== Rattus norvegicus Tnfaip8l3 (TNF alpha induced protein 8 like 3) [F1LX20] ==

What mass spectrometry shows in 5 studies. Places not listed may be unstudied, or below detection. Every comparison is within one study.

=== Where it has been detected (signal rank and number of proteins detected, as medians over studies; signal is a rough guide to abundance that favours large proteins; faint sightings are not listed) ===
hippocampus  rank 2700 of 6800 (4 studies, 2000 to 4800)
medial prefrontal cortex  rank 2900 of 4500 (1 study)
nucleus accumbens  rank 3600 of 5900 (2 studies, 2800 to 4400)